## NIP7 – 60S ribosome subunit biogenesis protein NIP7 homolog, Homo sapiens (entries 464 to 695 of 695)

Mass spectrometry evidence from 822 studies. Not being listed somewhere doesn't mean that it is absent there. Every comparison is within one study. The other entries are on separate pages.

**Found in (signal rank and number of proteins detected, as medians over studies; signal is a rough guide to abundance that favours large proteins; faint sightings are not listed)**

patient-derived tumoroids  no. 4000 of 6600 (1 study)
peripheral blood mononuclear cells  no. 3900 of 5900 (3 studies, 3100 to 4000)
liver endothelial cells  no. 4600 of 8400 (1 study)
hESC-derived organoids  no. 4300 of 7200 (1 study)
endothelial colony forming cells  no. 4600 of 8300 (1 study)
thoracic aorta  no. 4200 of 6800 (1 study)
kidney endothelial cells  no. 4700 of 8500 (1 study)
jejunal enteroids  no. 4200 of 6700 (1 study)
renal proximal tubular epithelial cells (Homo sapiens with BK polyomavirus)  no. 4500 of 7500 (1 study)
MRC-5 cells (Homo sapiens with Simian adenovirus Y25 with Severe acute respiratory syndrome coronavirus 2)  no. 4100 of 5900 (1 study)
embryoid bodies  no. 4500 of 7200 (1 study)
renal proximal tubular epithelial cells  no. 4600 of 7500 (1 study)
pancreatic tumor  no. 4900 of 8200 (2 studies, 4500 to 5200)
JJN-3 cells  no. 5000 of 8400 (1 study)
blood outgrowth endothelial cells  no. 5000 of 8300 (1 study)
HaCaT cells (Homo sapiens with Human alphaherpesvirus 1)  no. 4500 of 6600 (1 study)
colon organoids  no. 4900 of 7500 (1 study)
NCI-H929 cells  no. 5200 of 8500 (1 study)
KBM-7 cells  no. 5000 of 7500 (1 study)
synovial membrane  no. 4800 of 7000 (1 study)
RC-K8 cells  no. 5100 of 7800 (1 study)
medulloblastoma  no. 5100 of 7700 (2 studies, 4800 to 5400)
medulloblastoma tumor  no. 5400 of 8300 (1 study)
iPSC-derived neural cells  no. 5600 of 8300 (1 study)

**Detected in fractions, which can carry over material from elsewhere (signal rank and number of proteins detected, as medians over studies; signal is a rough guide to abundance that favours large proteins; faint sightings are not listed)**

HL-60 cells, nucleus  no. 120 of 1900 (1 study)
HEK293T cells, microsomes  no. 270 of 5600 (1 study)
naive pluripotent stem cells, chromatin  no. 270 of 5600 (1 study)
Huh7 cells, polysomes (Homo sapiens with Poliovirus)  no. 180 of 990 (1 study)
HEK293 cells, chromatin  no. 440 of 4500 (1 study)
U2OS cells, chromatin  no. 400 of 3600 (2 studies, 400 to 410)
HEK293 cells, Sarkosyl-soluble fraction  no. 390 of 3300 (1 study)
Huh7 cells, polysomes  no. 220 of 990 (1 study)
Huh7 cells, polysomes (Homo sapiens with Zika virus)  no. 240 of 960 (1 study)
KBM-7 cells, chromatin  no. 470 of 3200 (1 study)
HCT116 cells, nucleus  no. 490 of 3500 (3 studies, 350 to 780)
foreskin fibroblasts, nucleus  no. 650 of 4500 (1 study)
A549 cells, nucleus  no. 380 of 1500 (1 study)
HAP1 cells, nucleus  no. 480 of 2400 (1 study)
SU-DHL-5 cells, chromatin  no. 620 of 3400 (1 study)
U2OS cells, nucleus  no. 570 of 2300 (2 studies, 380 to 750)
U2OS cells, microtubule-enriched residue  no. 660 of 2800 (1 study)
MDA-MB-231 cells, nucleus  no. 920 of 4600 (1 study)
IMR-90 cells, insoluble fraction  no. 1300 of 7300 (1 study)
H1299 cells, nuclear inclusions  no. 950 of 3300 (1 study)
HEK293F cells, nucleus  no. 1200 of 5100 (1 study)
Huh7 cells, nucleus  no. 1200 of 4200 (1 study)
RPE1 cells, chromatin  no. 1300 of 4600 (1 study)
fibroblasts, nucleus (Homo sapiens with Murine respirovirus)  no. 1600 of 6600 (1 study)
fibroblasts, nucleus  no. 1700 of 6600 (1 study)
iPSC-derived cardiac fibroblast matrix, decellularized extracellular matrix  no. 1600 of 5700 (1 study)

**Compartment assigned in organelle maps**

nucleus  U2OS cells, NCI-H1975 cells, NCI-H2009 cells, Flp-In 293 cells, iNeurons
nucleus, including nucleolus  HCC827 cells, MCF7 cells, NCI-H322 cells, U251 cells

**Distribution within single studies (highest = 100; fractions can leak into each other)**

induced pluripotent stem cells 100, foreskin fibroblasts 65, embryoid bodies 47
RKO cells 100, induced pluripotent stem cells 29, HT-29 cells 25
REH cells cell surface 100, EBV B lymphoblastoid cells cell surface 44, RS4;11 cells cell surface 39
HL-60 cells 100, SD-1 cells 94, HEL92.1.7 cells 86, ML-2 cells 79, down to Mono-Mac-6 cells 33
A375 cells 100, G-361 cells 92, SK-MEL-3 cells 73, RPMI-7951 cells 51, down to SH-4 cells 40
KYSE-270 cells 100, SU.86.86 cells 45, COR-L24 cells 12, TT cells 9
2102Ep cells 100, embryonic stem cells 16, foreskin fibroblasts 3
HCT116 cells 100, HEK293T cells 71, U2OS cells 52, RPE1 cells 49
PLC/PRF/5 cells 100, HuH-1 cells 100, HLF cells 88, HepG2 cells 78, down to SNU-387 cells 10
LPS141 cells 100, SK-MEL-147 cells 92, Jurkat cells 85, SK-MEL-2 cells 84, down to K562 cells 42
Panc 10.05 cells 100, MIA PaCa-2 cells 67, AsPC-1 cells 54, SW1990 cells 48, down to PANC-1 cells 24
HuH-1 cells 100, PLC/PRF/5 cells 99, HLF cells 88, HepG2 cells 78, down to SNU-387 cells 10
NCI-H23 cells culture medium 100, NCI-H1975 cells culture medium 31, NCI-H1437 cells culture medium 30
JHOC-5 cells 100, ES-2 cells 85, A2780 cells 82, IGROV1 cells 79, down to KURAMOCHI cells 28
fractions of neural stem cells: nucleus 100, cytosol 25, whole 24
fractions of HEK293T cells: microsomes 100, whole 34, REEP5-positive ER membrane vesicles 33
fractions of HEK293T cells: microsomes 100, SEC61b-positive ER membrane vesicles 24, whole 20

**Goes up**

RTCB knockout vs non-targeting control, both pre-treated with interferon alpha [human A549 lung adenocarcinoma cells pre-treated with interferon alpha]: 1.6x (n=4)
EBV infection (2 days) vs uninfected [primary B cells isolated from human peripheral blood and cultured]: 2.1x (n=3)
EBV infection (4 days) vs uninfected [primary B cells isolated from human peripheral blood and cultured]: 2.4x (n=3)
EBV infection (7 days) vs uninfected [primary B cells isolated from human peripheral blood and cultured]: 1.8x (n=3)
EBV infection (14 days) vs uninfected [primary B cells isolated from human peripheral blood and cultured]: 1.7x (n=3)
EBV infection (28 days) vs uninfected [primary B cells isolated from human peripheral blood and cultured]: 1.8x (n=3)
TNFa-mix vs untreated [human Caco-2 cells]: 1.9x (n=6)
alpha variant SARS-CoV-2 (7 days) vs not infected [human Calu-3 lung adenocarcinoma cells]: 1.4x (n=3)
48 h after BCR stimulation vs before stimulation [primary chronic lymphocytic leukemia B cells from peripheral blood of patients, cultured ex vivo]: 1.6x (n=6)
96 h after BCR stimulation vs before stimulation [primary chronic lymphocytic leukemia B cells from peripheral blood of patients, cultured ex vivo]: 1.8x (n=6)
primary colorectal cancer tumour vs normal colon tissue [formalin-fixed paraffin-embedded tissue from colorectal cancer patients]: 2.6x (n=16)
colorectal cancer tumor vs adjacent normal tissue [colon tissue from colorectal cancer patients]: 1.9x (n=45)
Q-VD-OPh vs DMSO vehicle [normal human epidermal keratinocytes cultured from neonatal foreskin]: 2.6x (n=3)
invasive carcinoma vs FOXJ1-negative epithelium [laser-microdissected epithelial cells from human fallopian tube lesions and high-grade serous carcinoma]: 2x (n=6)
MG132 vs DMSO in cysteine-free medium [human HEK293T cells]: 1.9x (n=4)
HCMV infection (72 h) vs mock, in wild-type cells [human HFF-1 foreskin fibroblasts]: 2.2x (n=4)
HCMV infection (72 h) vs mock, in ZAP knockout cells [human HFF-1 foreskin fibroblasts]: 1.7x (n=4)
narciclasine (24 h) vs DMSO [human HMC3 microglial cells]: 1.7x (n=3)
poliovirus (3 h) vs mock [polysomes isolated from human Huh7 cells]: 2.6x (n=3)
poliovirus (4 h) vs mock [polysomes isolated from human Huh7 cells]: 3.2x (n=3)
Inflachromene (5 days) vs untreated [proliferative early-passage human IMR90 lung fibroblasts]: 1.8x (n=3)
FAM134A/B/C, TEX264 and CCPG1 quintuple knockout vs wild type [day-12 induced neurons derived from human H9 embryonic stem cells]: 1.5x (n=3)
CCPG1 loss added to FAM134A/B/C and TEX264 quadruple knockout (quintuple vs quadruple knockout) [day-12 induced neurons derived from human H9 embryonic stem cells]: 1.4x (n=3)
ATG12 knockout vs wild type [day-12 induced neurons derived from human H9 embryonic stem cells]: 1.6x (n=3)
iPSC 201B7 vs parental dermal fibroblasts [human induced pluripotent stem cells 201B7 vs human dermal fibroblasts HDF1388 in culture]: 2.4x (n=3)
day 60 vs day 5 of maturation, wild type [human iPSC-derived cardiomyocytes]: 2.5x (n=3)
day 60 vs day 5 of maturation, cTnC D65A mutant [human iPSC-derived cardiomyocytes]: 3.5x (n=3)
passage 0 vs day 17 of differentiation [human induced pluripotent stem cells differentiated into keratinocytes in culture]: 1.8x (n=5)
day 7 of differentiation vs day 0 iPSCs [human Ff-I01 iPSCs differentiated into hepatocyte-like cells in 2D culture]: 1.4x (n=3)
activation for 6 h vs unstimulated [human Jurkat T cells]: 2.1x (n=3)
activation for 18 h vs unstimulated [human Jurkat T cells]: 1.9x (n=3)
chronic BRAF-inhibitor resistant vs parental, both DMSO-treated [human K029A melanoma cells]: 1.7x (n=3)
imatinib-resistant ImR vs parental K562, both drug-free [human K562 chronic myeloid leukemia cells and their imatinib-resistant derivative ImR]: 1.4x (n=4)
hepatocellular carcinoma tumor vs adjacent non-tumor tissue [liver tissue from patients with hepatocellular carcinoma]: 2.3x (n=124)
stimulation (anti-CD3/CD28, IL-12, IL-18, 18 h) vs IL-2 only [IL-2 expanded human MAIT cells isolated from blood and cultured]: 1.8x (n=4)
tamoxifen-resistant (TAMR) vs parental, both serum-starved and unstimulated [human MCF7 breast cancer cells]: 2.3x (n=3)
tamoxifen-resistant (TAMR) cells with 4-hydroxytamoxifen vs parental cells in normal medium [human MCF7 breast cancer cells]: 1.8x (n=3)
IFNγ (250 U/ml, 48 h) vs untreated [human MD55A3 melanoma cells]: 2.4x (n=2)
JPH203 vs untreated [human MIA PaCa-2 pancreatic cancer cells]: 1.3x (n=3)
doxycycline-induced CDS2 knockout vs DMSO vehicle [human OMM2.5 uveal melanoma cells expressing Cas9 with a doxycycline-inducible CDS2 sgRNA]: 1.4x (n=3)
pancreatoblastoma vs acinar cell carcinoma [formalin-fixed paraffin-embedded pancreas tissue from people]: 2.3x (n=10)
12 h after enzymatic dissociation vs undissociated monolayer [human induced pluripotent stem cell-derived retinal pigment epithelium monolayers]: 1.8x (n=3)
48 h after enzymatic dissociation vs undissociated monolayer [human induced pluripotent stem cell-derived retinal pigment epithelium monolayers]: 2.1x (n=3)
heterozygous USP7 knockout vs wild type, undifferentiated [human SH-SY5Y neuroblastoma cells]: 1.5x (n=3)
10-fold excess cysteine vs complete medium (24 h) [human SKBR3 cells]: 1.5x (n=3)
temozolomide for 6 days vs untreated [human U251 glioblastoma cells under continuous temozolomide treatment]: 1.9x (n=5)
temozolomide for 10 days vs untreated [human U251 glioblastoma cells under continuous temozolomide treatment]: 1.5x (n=5)
H2O2 (60 min) vs untreated [chromatin fraction of human U2OS cells]: 1.5x (n=4)
100 mM ethanol for 48 h vs untreated [human VL-17A cells (HepG2 derivative overexpressing alcohol dehydrogenase and CYP2E1)]: 1.7x (n=5)

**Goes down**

22Rv1 prostate cancer cells vs benign RWPE-1 cells, both in MEM [human 22Rv1 prostate cancer cells vs human RWPE-1 benign prostate epithelial cells]: 1.6x (n=3)
thalidomide-degrader-resistant vs parental [human A1847 ovarian cancer cells]: 1.9x (n=4)
osteogenic induction for 14 days vs growth medium (day 0), mock control cells [human ASC/TERT1 adipose-derived mesenchymal stem cells carrying an empty vector]: 1.7x (n=3)
osteogenic induction for 14 days vs growth medium (day 0), control shRNA cells [human ASC/TERT1 adipose-derived mesenchymal stem cells carrying a control shRNA vector]: 1.5x (n=3)
tazemetostat vs DMSO, wild-type HIV-1 infection [human CD4+ T cells infected in vitro with wild-type HIV-1]: 2.3x (n=6)
day 25 vs day 0 of differentiation [human cerebral organoids derived from stem cells]: 1.5x (n=4)
day 43 vs day 0 of differentiation [human cerebral organoids derived from stem cells]: 1.9x (n=4)
day 70 vs day 0 of differentiation [human cerebral organoids derived from stem cells]: 2.1x (n=4)
day 120 vs day 0 of differentiation [human cerebral organoids derived from stem cells]: 2.3x (n=4)
cortical organoids (IDMA medium) vs undifferentiated iPSCs [10-week cortical organoids differentiated from human induced pluripotent stem cells vs human induced pluripotent stem cells (UCLiOO017-A-1 line)]: 2x (n=3)
cortical organoids (BrainPhys medium) vs undifferentiated iPSCs [10-week cortical organoids differentiated from human induced pluripotent stem cells vs human induced pluripotent stem cells (UCLiOO017-A-1 line)]: 2.6x (n=3)
14 days of differentiation (PBS) vs undifferentiated [human neural stem cells differentiated in culture for 14 days vs human neural stem cells in culture]: 2x (n=3)
embryoid bodies vs iPSCs [embryoid bodies differentiated from human hi12 iPSCs vs human hi12 induced pluripotent stem cells]: 1.9x (n=3)
embryoid body differentiation vs undifferentiated stem cells [embryoid bodies differentiated from human H9 embryonic stem cells vs human H9 embryonic stem cells]: 1.6x (n=3)
embryoid body differentiation vs undifferentiated stem cells [embryoid bodies differentiated from human HS980 embryonic stem cells vs human HS980 embryonic stem cells]: 1.4x (n=3)
orthochromatic stage vs polychromatophilic stage [FACS-sorted erythroid cells from in vitro differentiation of human CD34+ hematopoietic stem and progenitor cells]: 1.7x (n=4)
doxycycline-induced EWSR1-FLI1 knockdown vs untreated [human EW-7 Ewing sarcoma cells with doxycycline-inducible EWSR1-FLI1 shRNA]: 1.7x (n=3)
TGFB1 (10 ng/mL, 48 h) vs untreated [human HCCLM3 hepatocellular carcinoma cells]: 1.7x (n=3)
chronic heat stress 39 °C for 4 days vs 37 °C, Hsp90α knockout [human HEK293T cells]: 1.9x (n=3)
chronic heat stress 39 °C for 4 days vs 37 °C, Hsp90β knockout [human HEK293T cells]: 1.8x (n=3)
simvastatin (25 µM, 48 h) vs vehicle control [human HepG2 cells]: 2.2x (n=3, technical repeats)
follistatin vs untreated [human embryonic stem cell-derived skeletal muscle myotubes (GENEA016 line) differentiated in culture]: 1.6x (n=3)
sodium butyrate plus IL-5 (5 days) vs undifferentiated [human HL-60 clone 15 cells]: 1.5x (n=4)
ionizing radiation-induced senescence vs proliferating cells [human hTERT RPE-1 retinal pigment epithelial cells]: 2.2x (n=4)
day 7 of neuronal induction vs undifferentiated iPSCs [human iPSC-derived cells carrying doxycycline-inducible NGN2, cultured feeder-free]: 4.3x (n=3)
day 14 of neuronal induction vs undifferentiated iPSCs [human iPSC-derived cells carrying doxycycline-inducible NGN2, cultured feeder-free]: 4x (n=3)
iPSC-derived endothelial cells (day 21) vs undifferentiated iPSCs [human iPSC-derived endothelial cells vs human induced pluripotent stem cells]: 2.3x (n=3)
day 17 of differentiation vs day 0 [human induced pluripotent stem cells differentiated into keratinocytes in culture]: 2.2x (n=5)
day 7 of neuronal differentiation vs undifferentiated iPSCs [human KOLF2.1J iPSCs differentiated into neurons in culture]: 1.8x (n=5)
day 10 of neuronal differentiation vs undifferentiated iPSCs [human KOLF2.1J iPSCs differentiated into neurons in culture]: 3.2x (n=5)
day 14 of neuronal differentiation vs undifferentiated iPSCs [human KOLF2.1J iPSCs differentiated into neurons in culture]: 4.2x (n=5)
day 21 of neuronal differentiation vs undifferentiated iPSCs [human KOLF2.1J iPSCs differentiated into neurons in culture]: 4.3x (n=5)
day 28 of neuronal differentiation vs undifferentiated iPSCs [human KOLF2.1J iPSCs differentiated into neurons in culture]: 3.2x (n=5)
day 11 of differentiation vs day 0 iPSCs [human Ff-I01 iPSCs differentiated into hepatocyte-like cells in 2D culture]: 1.4x (n=3)
day 13 of differentiation vs day 0 iPSCs [human Ff-I01 iPSCs differentiated into hepatocyte-like cells in 2D culture]: 1.3x (n=3)
day 21 of differentiation vs day 0 iPSCs [human Ff-I01 iPSCs differentiated into hepatocyte-like cells in 2D culture]: 1.5x (n=3)
erdafitinib-resistant vs parental [human JMSU1 bladder cancer cells]: 1.6x (n=3)
hepatocellular carcinoma vs intrahepatic cholangiocarcinoma on normal liver [fresh-frozen tumour tissue from patients with liver or bile duct cancers]: 3.6x (n=6)
day 15 of differentiation vs day 0, wild type [human LUHMES cells differentiated towards neurons in culture]: 5.1x (n=3)
long-term estrogen-deprived (LTED) vs parental, both serum-starved and unstimulated [human MCF7 breast cancer cells]: 1.7x (n=3)
long-term estrogen-deprived (LTED) cells in their own estrogen-free medium vs parental cells in normal medium [human MCF7 breast cancer cells]: 1.9x (n=3)
long-term estrogen deprivation vs parental regular medium [human MCF7 breast cancer cells]: 2.4x (n=3)
palbociclib (7 days) vs DMSO, in serum-containing medium [human MDA-MB-231 breast cancer cells]: 1.7x (n=2)
palbociclib (7 days) vs DMSO, serum-free medium for the last 24 h [human MDA-MB-231 breast cancer cells]: 1.5x (n=3)
MDA-MB-231 triple-negative breast cancer cells vs non-tumorigenic MCF-10A cells [human MDA-MB-231 breast cancer cells vs human MCF-10A breast epithelial cells]: 1.7x (n=9)
radioresistant vs parental (radiosensitive) [human MDA-MB-231 triple-negative breast cancer cells]: 2x (n=3)
PMA (96 h) vs untreated [human MO3.13 oligodendroglial cell line]: 1.5x (n=3)
PMA vs untreated [human MO3.13 oligodendroglial cell line]: 1.5x (n=3)
IGF1 supplementation vs none, day 9 of differentiation [primary human myotubes differentiated in culture from skeletal muscle myoblasts in serum-free medium]: 1.9x (n=4)
day 21 neural stem cells vs day 0 iPSCs [3D neural stem cell spheroids derived from human SBAD2 iPSCs by neural induction vs human SBAD2 induced pluripotent stem cells]: quantified only in hiPSC D0 (n=5)
5 uM brequinar (24 h) vs DMSO [human PaTu-8902 pancreatic cancer cells]: 1.6x (n=3)
5 uM brequinar (7 days) vs DMSO [human PaTu-8902 pancreatic cancer cells]: 1.6x (n=3)
PC3 prostate cancer cells vs benign RWPE-1 cells, both in MEM [human PC3 prostate cancer cells vs human RWPE-1 benign prostate epithelial cells]: 2.1x (n=3)
STAU1 knockdown vs control [human RD embryonal rhabdomyosarcoma cells]: 1.8x (n=3)
day 3 vs day 0 of neuronal induction, 2D culture [human ReNcell neural stem cells differentiated into neurons]: 1.9x (n=2)
day 8 vs day 0 of neuronal induction, 2D culture [human ReNcell neural stem cells differentiated into neurons]: 2.4x (n=2)
day 18 vs day 0 of neuronal induction, 2D culture [human ReNcell neural stem cells differentiated into neurons]: 2.5x (n=2)
day 3 vs day 0 of neuronal induction, 3D culture [human ReNcell neural stem cells differentiated into neurons]: 1.8x (n=2)
palbociclib 6 days vs 2 days [human RPE1 cells arrested in G1 with palbociclib]: 1.4x (n=3)
10 µM TBBPA vs DMSO (4 days) [in vitro differentiated human SGBS adipocytes]: 1.7x (n=4)
retinoic acid (7 days) vs vehicle [human SH-SY5Y neuroblastoma cells]: quantified only in vehicle 7 d (n=3)
differentiated vs undifferentiated, wild type [human SH-SY5Y neuroblastoma cells]: 2.8x (n=3)
8 days vs 0 min of differentiation [human pluripotent stem cells differentiating into cerebral organoids]: 1.4x (n=4)
Semliki Forest virus infection vs mock [human THP-1 cells]: 1.7x (n=4)
2% DMSO vs N2B27 medium without DMSO [human naive pluripotent stem cells differentiated in 2D culture toward trophectoderm]: 1.6x
aging vs control [human WI-38 fibroblast cells]: 1.9x

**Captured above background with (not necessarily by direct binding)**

TRIM25-R54P vs no TRIM25 (knockout), 32 h after Sindbis virus infection [TRIM25 co-immunoprecipitations from TRIM25-knockout human 293T cells with doxycycline-inducible TRIM25]: 4.7x (n=3)
p62 pull-down vs IgG control, untreated cells [anti-p62 immunoprecipitates from human A549 cells vs IgG control immunoprecipitates from human A549 cells]: 4.5x (n=4)
His-VAPA pull-down vs His-GFP alone [His-tag pull-downs from cultured human cells]: 3.9x (n=4)
ADAR1 p110 wild-type bait vs GFP control bait, no interferon [tagged-bait pull-downs from human Flp-In T-REx 293 cells]: quantified only in p110 WT untreated (n=3)
ADAR1 p150 wild-type bait vs GFP control bait, no interferon [tagged-bait pull-downs from human Flp-In T-REx 293 cells]: quantified only in p150 WT untreated (n=2)
ADAR1 p110 wild-type bait vs GFP control bait, interferon treated [tagged-bait pull-downs from human Flp-In T-REx 293 cells]: quantified only in p110 WT IFN (n=3)
ADAR1 p150 wild-type bait vs GFP control bait, interferon treated [tagged-bait pull-downs from human Flp-In T-REx 293 cells]: quantified only in p150 WT IFN (n=3)
UTP4-GFP pull-down vs control [anti-GFP pull-downs from human HCT116 cells]: 7.5x (n=3)
GFP-Arx1 pull-down vs untagged control [anti-GFP pull-downs from human HCT116 cells]: 11x (n=3)
RPS3A-GFP pull-down vs untagged control [anti-GFP pull-downs from human HCT116 cells]: 2.4x (n=3)
GTPBP4-GFP pull-down vs untagged control [GFP-trap pull-downs from human HCT116 cells]: 3.3x (n=3)
RPN11-tag pull-down vs untagged wild-type control, both crosslinked [streptavidin pull-downs from human HCT116 cells]: quantified only in RPN11 bait (n=2)
ZCCHC4-GFP pull-down vs GFP alone [anti-GFP pull-downs from human HEK293 cells expressing ZCCHC4-GFP vs anti-GFP pull-downs from human HEK293 cells expressing GFP]: 7.2x (n=6)
AMP-Rlig1 pull-down vs bead control, unstressed cells [pull-downs with recombinant AMP-Rlig1 from lysates of human HEK293 Rlig1-knockout cells vs pull-downs with beads alone from lysates of human HEK293 Rlig1-knockout cells]: 13x (n=3)
K57A-Rlig1 pull-down vs bead control, unstressed cells [pull-downs with recombinant K57A-Rlig1 from lysates of human HEK293 Rlig1-knockout cells vs pull-downs with beads alone from lysates of human HEK293 Rlig1-knockout cells]: 11x (n=3)
AMP-Rlig1 pull-down vs bead control, menadione-treated cells [pull-downs with recombinant AMP-Rlig1 from lysates of human HEK293 Rlig1-knockout cells vs pull-downs with beads alone from lysates of human HEK293 Rlig1-knockout cells]: 23x (n=3)
K57A-Rlig1 pull-down vs bead control, menadione-treated cells [pull-downs with recombinant K57A-Rlig1 from lysates of human HEK293 Rlig1-knockout cells vs pull-downs with beads alone from lysates of human HEK293 Rlig1-knockout cells]: 11x (n=3)
anti-CCT3 IP vs mock IgG IP, nuclear fraction [pull-downs from the nuclear fraction of DSP-crosslinked human HEK293-F cells]: quantified only in nucleus CCT3 (n=4)
wild-type eGFP-FUS co-IP vs FLAG-eGFP control co-IP [anti-GFP co-IPs from human HEK293T cells expressing eGFP-tagged proteins]: quantified only in WT FUS (n=3)
P525L eGFP-FUS co-IP vs FLAG-eGFP control co-IP [anti-GFP co-IPs from human HEK293T cells expressing eGFP-tagged proteins]: quantified only in P525L FUS (n=3)
K1 anti-dsRNA antibody pull-down vs control, after RNase T1 treatment [anti-dsRNA antibody pull-downs from RNase T1-treated human HEK293T cell lysate]: quantified only in K1 antibody (n=4)
His-VHHp62 pull-down vs beads without VHHp62 [anti-His magnetic bead pull-downs from lysates of human Huh7 cells]: 2.2x (n=3)
EV RNA-tagged pull-down vs control, 3 h co-incubation [RNA-binding protein pull-downs from human Jurkat T cells co-incubated with EVs from RBE cells]: 4.3x (n=3)
His6-Max pull-down vs His6-GFP control pull-down [His6-tagged bait pull-downs on m-IMAC columns from human MCF-7 cell lysate]: 4.1x (n=3, technical repeats)
NDP52 IP vs control IP, both irradiated [human Group 3 medulloblastoma cells]: 2.1x (n=3)

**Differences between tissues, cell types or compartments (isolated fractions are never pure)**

embryonal carcinoma cells vs foreskin fibroblasts [Homo sapiens]: 40x higher (n=3)
blood outgrowth endothelial cells vs umbilical vein endothelial cells, both untreated [Homo sapiens]: 1.6x lower (n=3)
cancer-associated fibroblasts vs cancer cell lines [Homo sapiens]: 2.4x lower (n=3)
nucleus vs cytosol, resting cells [Homo sapiens CD4+ T cells]: 6.4x higher (n=3)
nucleus vs cytoplasm in mock-infected cells [Homo sapiens cultured cells]: 250x higher (n=4)
fibroblasts vs iPSCs [Homo sapiens]: 1.3x lower (n=3)
foreskin fibroblasts vs H9 embryonic stem cells [Homo sapiens]: 1.5x lower (n=3)
foreskin fibroblasts vs HS980 embryonic stem cells [Homo sapiens]: 1.6x lower (n=3)
nuclear vs cytoplasmic fraction, mock-infected [Homo sapiens foreskin fibroblasts]: 25x higher (n=3)
nuclear fraction vs cytoplasmic fraction [Homo sapiens HEK293F cells]: 8.3x higher (n=4)
microsomes vs cell lysate [human HEK293T cells expressing cleavable epitope-tagged REEP5]: 2.6x higher (n=3)
microsomes vs cell lysate [human HEK293T cells expressing cleavable epitope-tagged SEC61b]: 4.8x higher (n=3)
HepG2 cells vs PH5CH hepatocytes [Homo sapiens]: 1.9x higher (n=3)
HUVECs vs iPSCs [Homo sapiens]: 2.5x lower (n=3)
100,000 g pellet vs 10,000 g pellet [extracellular vesicles from conditioned medium of human Jurkat cells]: 1.8x lower (n=3)
KURAMOCHI vs OVSAHO cells [Homo sapiens]: 1.9x lower (n=6)
KURAMOCHI vs NIHOVCAR3 cells [Homo sapiens]: 2.6x lower (n=6)
KURAMOCHI vs CAOV3 cells [Homo sapiens]: 2.5x lower (n=6)
nucleus vs whole cell input [human neural stem cells]: 4.1x higher (n=4)
nucleus vs cytosol [human neural stem cells]: 3.9x higher (n=4)
PC3 vs 22RV1 cells, both vehicle controls in full medium [Homo sapiens]: 1.7x higher (n=2)
RKO cells vs iPSCs [Homo sapiens]: 3.5x higher (n=3)

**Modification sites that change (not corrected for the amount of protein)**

K53 acetylation (Q9Y221): HDAC3 knockout with catalytically inactive HDAC3 vs wild type [human HAP1 cells]: 1.4x higher (n=3)